H16_A1067 – Acyl-CoA dehydrogenase in Cupriavidus necator

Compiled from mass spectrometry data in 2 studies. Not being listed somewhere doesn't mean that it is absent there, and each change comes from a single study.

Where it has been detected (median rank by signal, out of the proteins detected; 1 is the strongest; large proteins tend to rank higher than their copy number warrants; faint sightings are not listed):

cultured cells; rank 820 of 3100 (2 studies, 590 to 1000)

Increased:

dilution rate 0.25 per h vs 0.05 per h, both fructose-limited — Cupriavidus necator H16 cells from substrate-limited chemostats — 2.7× (n=4)
5% CO2 vs 0.05% CO2 — Cupriavidus necator H16 strain 2071 autotrophic cultures — 1.6× (n=3)